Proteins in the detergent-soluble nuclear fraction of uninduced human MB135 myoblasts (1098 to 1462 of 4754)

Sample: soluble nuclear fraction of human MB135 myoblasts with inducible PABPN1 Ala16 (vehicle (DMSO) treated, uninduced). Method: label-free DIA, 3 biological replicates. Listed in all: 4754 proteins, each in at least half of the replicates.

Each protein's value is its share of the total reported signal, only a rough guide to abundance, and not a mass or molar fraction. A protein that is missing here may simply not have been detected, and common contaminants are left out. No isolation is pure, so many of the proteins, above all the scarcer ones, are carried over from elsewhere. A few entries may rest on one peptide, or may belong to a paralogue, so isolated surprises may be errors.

| Gene | Protein id | Protein | Share (ppm) |
| --- | --- | --- | --- |
| MLIP | Q5VWP3 | Muscular LMNA-interacting protein | 84 |
| NDUFB6 | O95139 | NADH dehydrogenase [ubiquinone] 1 beta subcomplex subunit 6 | 83 |
| PSME1 | Q06323 | Proteasome activator complex subunit 1 | 83 |
| NACA | E9PAV3 | Nascent polypeptide-associated complex subunit alpha, muscle-specific form | 83 |
| F13A1 | P00488 | Coagulation factor XIII A chain | 83 |
| VKORC1 | Q9BQB6 | Vitamin K epoxide reductase complex subunit 1 | 83 |
| TMEM201 | Q5SNT2 | Transmembrane protein 201 | 83 |
| SRP9 | P49458 | Signal recognition particle 9 kDa protein | 83 |
| HIP1 | O00291 | Huntingtin-interacting protein 1 | 83 |
| PLD3 | Q8IV08 | 5'-3' exonuclease PLD3 | 83 |
| CDK9 | P50750 | Cyclin-dependent kinase 9 | 82 |
| CCT5 | P48643 | T-complex protein 1 subunit epsilon | 82 |
| ERP29 | P30040 | Endoplasmic reticulum resident protein 29 | 82 |
| AHDC1 | Q5TGY3 | Transcription factor Gibbin | 82 |
| FYN/YES1/SRC | P06241 | Tyrosine-protein kinase Fyn | 82 |
| FKBP10 | Q96AY3 | Peptidyl-prolyl cis-trans isomerase FKBP10 | 82 |
| HLA-A | P04439 | HLA class I histocompatibility antigen, A alpha chain | 82 |
| COX5A | P20674 | Cytochrome c oxidase subunit 5A, mitochondrial | 82 |
| AGO2 | Q9UKV8 | Protein argonaute-2 | 81 |
| WDR12 | Q9GZL7 | Ribosome biogenesis protein WDR12 | 81 |
| RRP1 | P56182 | Ribosomal RNA processing protein 1 homolog A | 81 |
| CDC73 | Q6P1J9 | Parafibromin | 81 |
| S100A11 | P31949 | Protein S100-A11 | 81 |
| POLR1A | O95602 | DNA-directed RNA polymerase I subunit RPA1 | 81 |
| NDUFA7 | O95182 | NADH dehydrogenase [ubiquinone] 1 alpha subcomplex subunit 7 | 81 |
| EIF3H | O15372 | Eukaryotic translation initiation factor 3 subunit H | 81 |
| PSMB3 | P49720 | Proteasome subunit beta type-3 | 81 |
| RPRD1B | Q9NQG5 | Regulation of nuclear pre-mRNA domain-containing protein 1B | 80 |
| LARP7 | Q4G0J3 | La-related protein 7 | 80 |
| RPL10A | P62906 | Large ribosomal subunit protein uL1 | 80 |
| PPP1R9B | Q96SB3 | Neurabin-2 | 80 |
| GTF3C1 | Q12789 | General transcription factor 3C polypeptide 1 | 80 |
| TCERG1 | O14776 | Transcription elongation regulator 1 | 80 |
| RPLP2 | P05387 | Large ribosomal subunit protein P2 | 79 |
| SSR3 | Q9UNL2 | Translocon-associated protein subunit gamma | 79 |
| DNAJC8 | O75937 | DnaJ homolog subfamily C member 8 | 79 |
| STRN | O43815 | Striatin | 79 |
| RBM12B | Q8IXT5 | RNA-binding protein 12B | 79 |
| RPL10 | P27635 | Large ribosomal subunit protein uL16 | 79 |
| RBM17 | Q96I25 | Splicing factor 45 | 79 |
| NDUFV1 | P49821 | NADH dehydrogenase [ubiquinone] flavoprotein 1, mitochondrial | 79 |
| TXNDC5 | Q8NBS9 | Thioredoxin domain-containing protein 5 | 79 |
| EBP | Q15125 | 3-beta-hydroxysteroid-Delta(8),Delta(7)-isomerase | 79 |
| SUPT16H | Q9Y5B9 | FACT complex subunit SPT16 | 79 |
| WDR36 | Q8NI36 | WD repeat-containing protein 36 | 78 |
| TJP1 | Q07157 | Tight junction protein 1 | 78 |
| SMARCC1 | Q92922 | SWI/SNF complex subunit SMARCC1 | 78 |
| RPL7L1 | Q6DKI1 | Ribosomal protein uL30-like | 78 |
| EIF4E | P06730 | Eukaryotic translation initiation factor 4E | 78 |
| AK4 | P27144 | Adenylate kinase 4, mitochondrial | 78 |
| NRAS | P01111 | GTPase NRas | 78 |
| CAPNS1 | P04632 | Calpain small subunit 1 | 78 |
| TFAM | Q00059 | Transcription factor A, mitochondrial | 78 |
| RAB7A | P51149 | Ras-related protein Rab-7a | 78 |
| CPNE3/CPNE2 | O75131 | Copine-3 | 77 |
| VAMP2/VAMP3 | P63027 | Vesicle-associated membrane protein 2 | 77 |
| RPS20 | P60866 | Small ribosomal subunit protein uS10 | 77 |
| PAFAH1B2 | P68402 | Platelet-activating factor acetylhydrolase IB subunit alpha2 | 77 |
| MECR | Q9BV79 | Enoyl-[acyl-carrier-protein] reductase, mitochondrial | 77 |
| SH3GL1 | Q99961 | Endophilin-A2 | 77 |
| NDUFA12 | Q9UI09 | NADH dehydrogenase [ubiquinone] 1 alpha subcomplex subunit 12 | 77 |
| PARP9 | Q8IXQ6 | Protein mono-ADP-ribosyltransferase PARP9 | 77 |
| AK1/AK5 | P00568 | Adenylate kinase isoenzyme 1 | 77 |
| NQO1 | P15559 | NAD(P)H dehydrogenase [quinone] 1 | 77 |
| EIF5B | O60841 | Eukaryotic translation initiation factor 5B | 76 |
| MFAP1 | P55081 | Microfibrillar-associated protein 1 | 76 |
| SAP18 | O00422 | Histone deacetylase complex subunit SAP18 | 76 |
| CRYAB | P02511 | Alpha-crystallin B chain | 76 |
| LARP1 | Q6PKG0 | La-related protein 1 | 76 |
| CCBE1 | Q6UXH8 | Collagen and calcium-binding EGF domain-containing protein 1 | 76 |
| POLR2C | P19387 | DNA-directed RNA polymerase II subunit RPB3 | 76 |
| ARMC8 | Q8IUR7 | Armadillo repeat-containing protein 8 | 76 |
| MBD2 | Q9UBB5 | Methyl-CpG-binding domain protein 2 | 76 |
| VAT1 | Q99536 | Synaptic vesicle membrane protein VAT-1 homolog | 75 |
| NARS1 | O43776 | Asparagine--tRNA ligase, cytoplasmic | 75 |
| RAB2A/RAB2B | P61019 | Ras-related protein Rab-2A | 75 |
| RO60 | P10155 | RNA-binding protein RO60 | 75 |
| CAPN2 | P17655 | Calpain-2 catalytic subunit | 75 |
| RBBP7 | Q16576 | Histone-binding protein RBBP7 | 75 |
| SUMO1 | P63165 | Small ubiquitin-related modifier 1 | 75 |
| XAB2 | Q9HCS7 | Pre-mRNA-splicing factor SYF1 | 75 |
| RPS29 | P62273 | Small ribosomal subunit protein uS14 | 75 |
| RBM26 | Q5T8P6 | RNA-binding protein 26 | 75 |
| PWP1 | Q13610 | Periodic tryptophan protein 1 homolog | 75 |
| OGT | O15294 | UDP-N-acetylglucosamine--peptide N-acetylglucosaminyltransferase 110 kDa subunit | 75 |
| SEC24C | P53992 | Protein transport protein Sec24C | 74 |
| SEPTIN11 | Q9NVA2 | Septin-11 | 74 |
| PRP4K | Q13523 | Serine/threonine-protein kinase PRP4 homolog | 74 |
| SENP3 | Q9H4L4 | Sentrin-specific protease 3 | 74 |
| CDC42 | P60953 | Cell division control protein 42 homolog | 74 |
| SRSF11 | Q05519 | Serine/arginine-rich splicing factor 11 | 74 |
| HM13 | Q8TCT9 | Signal peptide peptidase | 74 |
| CDC40 | O60508 | Pre-mRNA-processing factor 17 | 74 |
| GLUD1 | P00367 | Glutamate dehydrogenase 1, mitochondrial | 74 |
| EXOSC10 | Q01780 | Exosome complex component 10 | 73 |
| ESYT2 | A0FGR8 | Extended synaptotagmin-2 | 73 |
| ASH2L | Q9UBL3 | Set1/Ash2 histone methyltransferase complex subunit ASH2 | 73 |
| ILK | Q13418 | Scaffold protein ILK | 73 |
| CHD1L | Q86WJ1 | Chromodomain-helicase-DNA-binding protein 1-like | 73 |
| MYEF2 | Q9P2K5 | Myelin expression factor 2 | 73 |
| LUC7L/LUC7L2 | Q9NQ29 | Putative RNA-binding protein Luc7-like 1 | 73 |
| PRRC2C | Q9Y520 | Protein PRRC2C | 73 |
| MCU | Q8NE86 | Calcium uniporter protein, mitochondrial | 73 |
| RBM42 | Q9BTD8 | RNA-binding protein 42 | 73 |
| NCBP2 | P52298 | Nuclear cap-binding protein subunit 2 | 73 |
| BANF1 | O75531 | Barrier-to-autointegration factor | 73 |
| GOT2 | P00505 | Aspartate aminotransferase, mitochondrial | 72 |
| EMILIN1 | Q9Y6C2 | EMILIN-1 | 72 |
| SUB1 | P53999 | Activated RNA polymerase II transcriptional coactivator p15 | 72 |
| STMN2 | Q93045 | Stathmin-2 | 72 |
| VPS26A | O75436 | Vacuolar protein sorting-associated protein 26A | 72 |
| EIF3M | Q7L2H7 | Eukaryotic translation initiation factor 3 subunit M | 72 |
| EEF1B2 | P24534 | Elongation factor 1-beta | 72 |
| ELOB | Q15370 | Elongin-B | 72 |
| DDX11 | Q96FC9 | ATP-dependent DNA helicase DDX11 | 72 |
| ERLIN2 | O94905 | Erlin-2 | 72 |
| NOL11 | Q9H8H0 | Nucleolar protein 11 | 72 |
| PMPCA | Q10713 | Mitochondrial-processing peptidase subunit alpha | 71 |
| PPP3CB/PPP3CC/PPP3CA | P16298 | Serine/threonine-protein phosphatase 2B catalytic subunit beta isoform | 71 |
| PES1 | O00541 | Pescadillo homolog | 71 |
| EXOSC6 | Q5RKV6 | Exosome complex component MTR3 | 71 |
| BRD4 | O60885 | Bromodomain-containing protein 4 | 71 |
| HMGB3 | O15347 | High mobility group protein B3 | 71 |
| NME3 | Q13232 | Nucleoside diphosphate kinase 3 | 71 |
| LAMTOR3 | Q9UHA4 | Ragulator complex protein LAMTOR3 | 71 |
| RRP8 | O43159 | Ribosomal RNA-processing protein 8 | 71 |
| CTBP1 | Q13363 | C-terminal-binding protein 1 | 71 |
| FBLN1 | P23142 | Fibulin-1 | 71 |
| CSNK2A1 | P68400 | Casein kinase II subunit alpha | 71 |
| G3BP2 | Q9UN86 | Ras GTPase-activating protein-binding protein 2 | 71 |
| LONP1 | P36776 | Lon protease homolog, mitochondrial | 71 |
| HSD17B10 | Q99714 | 3-hydroxyacyl-CoA dehydrogenase type-2 | 71 |
| ATP2B1/ATP2B4 | P20020 | Plasma membrane calcium-transporting ATPase 1 | 71 |
| SMNDC1 | O75940 | Survival of motor neuron-related-splicing factor 30 | 70 |
| TMED10 | P49755 | Transmembrane emp24 domain-containing protein 10 | 70 |
| NUP50 | Q9UKX7 | Nuclear pore complex protein Nup50 | 70 |
| TMX1 | Q9H3N1 | Thioredoxin-related transmembrane protein 1 | 70 |
| TXNIP | Q9H3M7 | Thioredoxin-interacting protein | 70 |
| RIF1 | Q5UIP0 | Telomere-associated protein RIF1 | 70 |
| NSA2 | O95478 | Ribosome biogenesis protein NSA2 homolog | 70 |
| PHC2 | Q8IXK0 | Polyhomeotic-like protein 2 | 70 |
| PAF1 | Q8N7H5 | RNA polymerase II-associated factor 1 homolog | 70 |
| BZW1 | Q7L1Q6 | eIF5-mimic protein 2 | 70 |
| CSTF1 | Q05048 | Cleavage stimulation factor subunit 1 | 70 |
| AVL9 | Q8NBF6 | Late secretory pathway protein AVL9 homolog | 70 |
| MBOAT7 | Q96N66 | Membrane-bound acylglycerophosphatidylinositol O-acyltransferase MBOAT7 | 70 |
| KIF2C | Q99661 | Kinesin-like protein KIF2C | 70 |
| SEC23A | Q15436 | Protein transport protein Sec23A | 70 |
| ATXN2L | Q8WWM7 | Ataxin-2-like protein | 69 |
| TLN2 | Q9Y4G6 | Talin-2 | 69 |
| AKR1B1 | P15121 | Aldo-keto reductase family 1 member B1 | 69 |
| BUD31 | P41223 | Protein BUD31 homolog | 69 |
| VPS4B/VPS4A | O75351 | Vacuolar protein sorting-associated protein 4B | 69 |
| UBAP2L | Q14157 | Ubiquitin-associated protein 2-like | 69 |
| DBNL | Q9UJU6 | Drebrin-like protein | 69 |
| EXOSC8 | Q96B26 | Exosome complex component RRP43 | 69 |
| ABCF1 | Q8NE71 | ATP-binding cassette sub-family F member 1 | 69 |
| EIF3J | O75822 | Eukaryotic translation initiation factor 3 subunit J | 69 |
| EXOSC7 | Q15024 | Exosome complex component RRP42 | 69 |
| PLBD2 | Q8NHP8 | Putative phospholipase B-like 2 | 69 |
| TGM2 | P21980 | Protein-glutamine gamma-glutamyltransferase 2 | 69 |
| SIN3A | Q96ST3 | Paired amphipathic helix protein Sin3a | 69 |
| PRSS23 | O95084 | Serine protease 23 | 69 |
| IDH2 | P48735 | Isocitrate dehydrogenase [NADP], mitochondrial | 68 |
| DNTTIP2 | Q5QJE6 | Deoxynucleotidyltransferase terminal-interacting protein 2 | 68 |
| PTPN1 | P18031 | Tyrosine-protein phosphatase non-receptor type 1 | 68 |
| MAPK1 | P28482 | Mitogen-activated protein kinase 1 | 68 |
| TMTC3 | Q6ZXV5 | Protein O-mannosyl-transferase TMTC3 | 68 |
| HACD3 | Q9P035 | Very-long-chain (3R)-3-hydroxyacyl-CoA dehydratase 3 | 68 |
| GNL1 | P36915 | Guanine nucleotide-binding protein-like 1 | 68 |
| FLII | Q13045 | Protein flightless-1 homolog | 68 |
| USP14 | P54578 | Ubiquitin carboxyl-terminal hydrolase 14 | 68 |
| MICAL2 | O94851 | [F-actin]-monooxygenase MICAL2 | 68 |
| DPF2 | Q92785 | Zinc finger protein ubi-d4 | 68 |
| DNM1L | O00429 | Dynamin-1-like protein | 68 |
| LUC7L2 | Q9Y383 | Putative RNA-binding protein Luc7-like 2 | 68 |
| ARGLU1 | Q9NWB6 | Arginine and glutamate-rich protein 1 | 67 |
| SYPL1 | Q16563 | Synaptophysin-like protein 1 | 67 |
| GBE1 | Q04446 | 1,4-alpha-glucan-branching enzyme | 67 |
| WBP11 | Q9Y2W2 | WW domain-binding protein 11 | 67 |
| PTBP3 | O95758 | Polypyrimidine tract-binding protein 3 | 67 |
| ADNP | Q9H2P0 | Activity-dependent neuroprotector homeobox protein | 67 |
| OLA1 | Q9NTK5 | Obg-like ATPase 1 | 67 |
| WAPL | Q7Z5K2 | Wings apart-like protein homolog | 67 |
| GTF3C5 | Q9Y5Q8 | General transcription factor 3C polypeptide 5 | 66 |
| ARF6 | P62330 | ADP-ribosylation factor 6 | 66 |
| HEXB | P07686 | Beta-hexosaminidase subunit beta | 66 |
| DCTN2 | Q13561 | Dynactin subunit 2 | 66 |
| NDUFA10 | O95299 | NADH dehydrogenase [ubiquinone] 1 alpha subcomplex subunit 10, mitochondrial | 66 |
| RPS19BP1 | Q86WX3 | Active regulator of SIRT1 | 66 |
| LACTB | P83111 | Serine beta-lactamase-like protein LACTB, mitochondrial | 66 |
| MTX3 | Q5HYI7 | Metaxin-3 | 66 |
| IPO5 | O00410 | Importin-5 | 66 |
| GALNT2 | Q10471 | Polypeptide N-acetylgalactosaminyltransferase 2 | 66 |
| LIMS1 | P48059 | LIM and senescent cell antigen-like-containing domain protein 1 | 66 |
| DRAP1 | Q14919 | Dr1-associated corepressor | 66 |
| ITGA2B | P08514 | Integrin alpha-IIb | 66 |
| COLGALT1 | Q8NBJ5 | Procollagen galactosyltransferase 1 | 65 |
| FKBP2 | P26885 | Peptidyl-prolyl cis-trans isomerase FKBP2 | 65 |
| C19orf47 | Q8N9M1 | Uncharacterized protein C19orf47 | 65 |
| AK3 | Q9UIJ7 | GTP:AMP phosphotransferase AK3, mitochondrial | 65 |
| UTP18 | Q9Y5J1 | U3 small nucleolar RNA-associated protein 18 homolog | 65 |
| DYNLL2 | Q96FJ2 | Dynein light chain 2, cytoplasmic | 65 |
| CDC37 | Q16543 | Hsp90 co-chaperone Cdc37 | 65 |
| LGALS3BP | Q08380 | Galectin-3-binding protein | 65 |
| TWF2 | Q6IBS0 | Twinfilin-2 | 65 |
| CPM | P14384 | Carboxypeptidase M | 65 |
| TCEA1 | P23193 | Transcription elongation factor A protein 1 | 65 |
| TMEM205 | Q6UW68 | Transmembrane protein 205 | 65 |
| HUWE1 | Q7Z6Z7 | E3 ubiquitin-protein ligase HUWE1 | 65 |
| MTMR6 | Q9Y217 | Phosphatidylinositol-3,5-bisphosphate 3-phosphatase MTMR6 | 65 |
| LAMP1 | P11279 | Lysosome-associated membrane glycoprotein 1 | 65 |
| TPP1 | O14773 | Tripeptidyl-peptidase 1 | 65 |
| APOBEC3C | Q9NRW3 | DNA dC->dU-editing enzyme APOBEC-3C | 65 |
| USP10 | Q14694 | Ubiquitin carboxyl-terminal hydrolase 10 | 65 |
| SLC3A2 | P08195 | Amino acid transporter heavy chain SLC3A2 | 64 |
| NUDT16L1 | Q9BRJ7 | Tudor-interacting repair regulator protein | 64 |
| COL3A1 | P02461 | Collagen alpha-1(III) chain | 64 |
| INTS13 | Q9NVM9 | Integrator complex subunit 13 | 64 |
| POLR1B | Q9H9Y6 | DNA-directed RNA polymerase I subunit RPA2 | 64 |
| CD82 | P27701 | CD82 antigen | 64 |
| WDR3 | Q9UNX4 | WD repeat-containing protein 3 | 64 |
| PCMT1 | P22061 | Protein-L-isoaspartate(D-aspartate) O-methyltransferase | 64 |
| MLEC | Q14165 | Malectin | 64 |
| FARSB | Q9NSD9 | Phenylalanine--tRNA ligase beta subunit | 64 |
| PPFIBP1 | Q86W92 | Liprin-beta-1 | 64 |
| GNA11/GNAQ | P29992 | Guanine nucleotide-binding protein subunit alpha-11 | 64 |
| POM121C/POM121 | A8CG34 | Nuclear envelope pore membrane protein POM 121C | 63 |
| CKAP5 | Q14008 | Cytoskeleton-associated protein 5 | 63 |
| SUPT6H | Q7KZ85 | Transcription elongation factor SPT6 | 63 |
| DNASE1L1 | P49184 | Deoxyribonuclease-1-like 1 | 63 |
| PPIL1 | Q9Y3C6 | Peptidyl-prolyl cis-trans isomerase-like 1 | 63 |
| DAPK3 | O43293 | Death-associated protein kinase 3 | 63 |
| POLR2L | P62875 | DNA-directed RNA polymerases I, II, and III subunit RPABC5 | 63 |
| NDUFA5 | Q16718 | NADH dehydrogenase [ubiquinone] 1 alpha subcomplex subunit 5 | 63 |
| DLD | P09622 | Dihydrolipoyl dehydrogenase, mitochondrial | 63 |
| DECR2 | Q9NUI1 | Peroxisomal 2,4-dienoyl-CoA reductase [(3E)-enoyl-CoA-producing] | 63 |
| IDH1/IDH2 | O75874 | Isocitrate dehydrogenase [NADP] cytoplasmic | 62 |
| YTHDF3 | Q7Z739 | YTH domain-containing family protein 3 | 62 |
| PPP2R3B | Q9Y5P8 | Serine/threonine-protein phosphatase 2A regulatory subunit B'' subunit beta | 62 |
| CTSL | P07711 | Procathepsin L | 62 |
| EXOSC1 | Q9Y3B2 | Exosome complex component CSL4 | 62 |
| CNN2 | Q99439 | Calponin-2 | 62 |
| SMN1 | Q16637 | Survival motor neuron protein | 62 |
| WTAP | Q15007 | Pre-mRNA-splicing regulator WTAP | 62 |
| ISY1 | Q9ULR0 | Pre-mRNA-splicing factor ISY1 homolog | 62 |
| RPA2 | P15927 | Replication protein A 32 kDa subunit | 62 |
| RBM5 | P52756 | RNA-binding protein 5 | 62 |
| GATAD2B | Q8WXI9 | Transcriptional repressor p66-beta | 62 |
| DYNC1LI2 | O43237 | Cytoplasmic dynein 1 light intermediate chain 2 | 62 |
| AIP | O00170 | AH receptor-interacting protein | 62 |
| ITGA7 | Q13683 | Integrin alpha-7 | 62 |
| SAR1A/SAR1B | Q9NR31 | Small COPII coat GTPase SAR1A | 62 |
| MOGS | Q13724 | Mannosyl-oligosaccharide glucosidase | 62 |
| LPP | Q93052 | Lipoma-preferred partner | 62 |
| PAXX | Q9BUH6 | Protein PAXX | 61 |
| MTDH | Q86UE4 | Protein LYRIC | 61 |
| ARHGEF2 | Q92974 | Rho guanine nucleotide exchange factor 2 | 61 |
| POLR1C | O15160 | DNA-directed RNA polymerases I and III subunit RPAC1 | 61 |
| SOD1 | P00441 | Superoxide dismutase [Cu-Zn] | 61 |
| MOXD1 | Q6UVY6 | DBH-like monooxygenase protein 1 | 61 |
| GLS | O94925 | Glutaminase kidney isoform, mitochondrial | 61 |
| DAD1 | P61803 | Dolichyl-diphosphooligosaccharide--protein glycosyltransferase subunit DAD1 | 61 |
| TMEM214 | Q6NUQ4 | Transmembrane protein 214 | 61 |
| PBRM1 | Q86U86 | Protein polybromo-1 | 61 |
| MAK16 | Q9BXY0 | Protein MAK16 homolog | 61 |
| TCAF2 | A6NFQ2 | TRPM8 channel-associated factor 2 | 61 |
| SSB | P05455 | Lupus La protein | 61 |
| BOP1 | Q14137 | Ribosome biogenesis protein BOP1 | 60 |
| EXOSC4 | Q9NPD3 | Exosome complex component RRP41 | 60 |
| HYOU1 | Q9Y4L1 | Hypoxia up-regulated protein 1 | 60 |
| APOOL | Q6UXV4 | MICOS complex subunit MIC27 | 60 |
| RAB35 | Q15286 | Ras-related protein Rab-35 | 60 |
| TFRC | P02786 | Transferrin receptor protein 1 | 60 |
| SMARCD2 | Q92925 | SWI/SNF-related matrix-associated actin-dependent regulator of chromatin subfamily D member 2 | 60 |
| STAG1 | Q8WVM7 | Cohesin subunit SA-1 | 60 |
| EPDR1 | Q9UM22 | Mammalian ependymin-related protein 1 | 60 |
| UTP14A | Q9BVJ6 | U3 small nucleolar RNA-associated protein 14 homolog A | 60 |
| CLTB | P09497 | Clathrin light chain B | 59 |
| OSBPL8 | Q9BZF1 | Oxysterol-binding protein-related protein 8 | 59 |
| GLUL | P15104 | Glutamine synthetase | 59 |
| SYNPO2L | Q9H987 | Synaptopodin 2-like protein | 59 |
| SEC13 | P55735 | Protein SEC13 homolog | 59 |
| ALKBH5 | Q6P6C2 | RNA demethylase ALKBH5 | 59 |
| JUNB | P17275 | Transcription factor JunB | 59 |
| ATP5PD | O75947 | ATP synthase peripheral stalk subunit d, mitochondrial | 59 |
| CEBPB | P17676 | CCAAT/enhancer-binding protein beta | 59 |
| H1-2 | P16403 | Histone H1.2 | 59 |
| ACAA2 | P42765 | 3-ketoacyl-CoA thiolase, mitochondrial | 59 |
| GNAI3 | P08754 | Guanine nucleotide-binding protein G(i) subunit alpha-3 | 59 |
| EPRS1 | P07814 | Bifunctional glutamate/proline--tRNA ligase | 59 |
| IWS1 | Q96ST2 | Protein IWS1 homolog | 59 |
| CEBPZ | Q03701 | CCAAT/enhancer-binding protein zeta | 59 |
| XPO1 | O14980 | Exportin-1 | 58 |
| LLPH | Q9BRT6 | Protein LLP homolog | 58 |
| PI4KA | P42356 | Phosphatidylinositol 4-kinase alpha | 58 |
| NPEPPS | P55786 | Puromycin-sensitive aminopeptidase | 58 |
| ACADM | P11310 | Medium-chain specific acyl-CoA dehydrogenase, mitochondrial | 58 |
| UBTF | P17480 | Nucleolar transcription factor 1 | 58 |
| AFG3L2 | Q9Y4W6 | Mitochondrial inner membrane m-AAA protease component AFG3L2 | 58 |
| PDS5A | Q29RF7 | Sister chromatid cohesion protein PDS5 homolog A | 58 |
| ANP32A/ANP32B | P39687 | Acidic leucine-rich nuclear phosphoprotein 32 family member A | 58 |
| ATP6V1G1 | O75348 | V-type proton ATPase subunit G 1 | 58 |
| SLC35B2 | Q8TB61 | Adenosine 3'-phospho 5'-phosphosulfate transporter 1 | 58 |
| PPWD1 | Q96BP3 | Peptidylprolyl isomerase domain and WD repeat-containing protein 1 | 58 |
| RCOR3 | Q9P2K3 | REST corepressor 3 | 57 |
| NOC4L | Q9BVI4 | Nucleolar complex protein 4 homolog | 57 |
| UACA | Q9BZF9 | Uveal autoantigen with coiled-coil domains and ankyrin repeats | 57 |
| NBN | O60934 | Nibrin | 57 |
| INTS11 | Q5TA45 | Integrator complex subunit 11 | 57 |
| EIF4B | P23588 | Eukaryotic translation initiation factor 4B | 57 |
| GSTK1 | Q9Y2Q3 | Glutathione S-transferase kappa 1 | 57 |
| KIF13B | Q9NQT8 | Kinesin-like protein KIF13B | 57 |
| PDCD6 | O75340 | Programmed cell death protein 6 | 57 |
| NUP58 | Q9BVL2 | Nucleoporin p58/p45 | 57 |
| HBS1L | Q9Y450 | HBS1-like protein | 57 |
| TNS3 | Q68CZ2 | Tensin-3 | 57 |
| AKR7A2 | O43488 | Aflatoxin B1 aldehyde reductase member 2 | 57 |
| ACO2 | Q99798 | Aconitate hydratase, mitochondrial | 57 |
| CREB1 | P16220 | Cyclic AMP-responsive element-binding protein 1 | 57 |
| CDK7 | P50613 | Cyclin-dependent kinase 7 | 57 |
| RER1 | O15258 | Protein RER1 | 57 |
| PPP1R10 | Q96QC0 | Serine/threonine-protein phosphatase 1 regulatory subunit 10 | 57 |
| PPA2 | Q9H2U2 | Inorganic pyrophosphatase 2, mitochondrial | 57 |
| SUPT5H | O00267 | Transcription elongation factor SPT5 | 56 |
| RBM28 | Q9NW13 | RNA-binding protein 28 | 56 |
| ELP3 | Q9H9T3 | Elongator complex protein 3 | 56 |
| MBNL1 | Q9NR56 | Muscleblind-like protein 1 | 56 |
| ACOT7 | O00154 | Cytosolic acyl coenzyme A thioester hydrolase | 56 |
| HDGFL2 | Q7Z4V5 | Hepatoma-derived growth factor-related protein 2 | 56 |
| GID8 | Q9NWU2 | Glucose-induced degradation protein 8 homolog | 56 |
| RCL1 | Q9Y2P8 | RNA 3'-terminal phosphate cyclase-like protein | 56 |
| INTS3 | Q68E01 | Integrator complex subunit 3 | 56 |
| NDUFA4 | O00483 | Cytochrome c oxidase subunit NDUFA4 | 56 |
| MCM3 | P25205 | DNA replication licensing factor MCM3 | 56 |
| TOMM22 | Q9NS69 | Mitochondrial import receptor subunit TOM22 homolog | 56 |
| GPC1 | P35052 | Glypican-1 | 56 |
| PRPF38A | Q8NAV1 | Pre-mRNA-splicing factor 38A | 56 |
| FERMT2 | Q96AC1 | Fermitin family homolog 2 | 56 |
| PICALM | Q13492 | Phosphatidylinositol-binding clathrin assembly protein | 56 |
| AGO3/AGO2/AGO1 | Q9H9G7 | Protein argonaute-3 | 56 |
| CD109 | Q6YHK3 | CD109 antigen | 56 |
| KPNA4 | O00629 | Importin subunit alpha-3 | 55 |
| XPC | Q01831 | DNA repair protein complementing XP-C cells | 55 |
| NIPBL | Q6KC79 | Nipped-B-like protein | 55 |
| DMAP1 | Q9NPF5 | DNA methyltransferase 1-associated protein 1 | 55 |
| CWC15 | Q9P013 | Spliceosome-associated protein CWC15 homolog | 55 |
| AGPS | O00116 | Alkyldihydroxyacetonephosphate synthase, peroxisomal | 55 |
| UBQLN4/UBQLN1 | Q9NRR5 | Ubiquilin-4 | 55 |
| NEU1 | Q99519 | Sialidase-1 | 55 |
| KDM2A | Q9Y2K7 | Lysine-specific demethylase 2A | 55 |
| SIPA1L3 | O60292 | Signal-induced proliferation-associated 1-like protein 3 | 55 |
| SNX3 | O60493 | Sorting nexin-3 | 55 |
| SORBS3 | O60504 | Vinexin | 55 |
| MCM6 | Q14566 | DNA replication licensing factor MCM6 | 55 |
| PLOD3 | O60568 | Multifunctional procollagen lysine hydroxylase and glycosyltransferase LH3 | 55 |
| CSDE1 | O75534 | Cold shock domain-containing protein E1 | 55 |
| KCTD8/KCTD12 | Q6ZWB6 | BTB/POZ domain-containing protein KCTD8 | 55 |
| DHX37 | Q8IY37 | Probable ATP-dependent RNA helicase DHX37 | 55 |
| PAICS | P22234 | Bifunctional phosphoribosylaminoimidazole carboxylase/phosphoribosylaminoimidazole succinocarboxamide synthetase | 55 |
| YES1/SRC | P07947 | Tyrosine-protein kinase Yes | 54 |
| ZC3HC1 | Q86WB0 | Zinc finger C3HC-type protein 1 | 54 |
| CCDC80 | Q76M96 | Coiled-coil domain-containing protein 80 | 54 |
| CBX8 | Q9HC52 | Chromobox protein homolog 8 | 54 |
| MAOA | P21397 | Amine oxidase [flavin-containing] A | 54 |